**C25E10.8 – TIL domain-containing protein in Caenorhabditis elegans**

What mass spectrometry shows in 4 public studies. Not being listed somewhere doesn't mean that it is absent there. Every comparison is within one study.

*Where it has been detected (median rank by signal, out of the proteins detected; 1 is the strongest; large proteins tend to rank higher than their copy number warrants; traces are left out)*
* adult worm — no. 350 of 1900 (1 study)

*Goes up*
* single whole adult Caenorhabditis elegans worms; adult day 10 vs adult day 1: quantified only in Day 10 (n=10)
* single whole adult Caenorhabditis elegans worms; adult day 5 vs adult day 1: quantified only in Day 5 (n=11)
* single whole adult Caenorhabditis elegans worms; adult day 10 vs adult day 5: 4.5x (n=10)
* whole L1 larvae of Caenorhabditis elegans (wild type N2); UV-B (60 mJ/cm2, 6 h) vs mock treatment: 4.1x (n=5)
* whole L1 larvae of Caenorhabditis elegans lin-52(n771) mutants; UV-B (60 mJ/cm2, 6 h) vs mock treatment: 3.4x (n=5)
* whole adult C. elegans worms; day 5 vs day 1 of adulthood, wild type: 5.8x (n=4)
* whole adult C. elegans worms; day 15 vs day 1 of adulthood, wild type: 17x (n=4)
* whole adult Caenorhabditis elegans worms fed E. coli HT115; adult day 12 vs adult day 2, both control RNAi: quantified only in control day 12 (n=5)

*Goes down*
* single whole aged Caenorhabditis elegans worms; mobility class C vs mobility class A: 2.2x (n=10)
* single whole aged Caenorhabditis elegans worms; mobility class C vs mobility class B: 3x (n=10)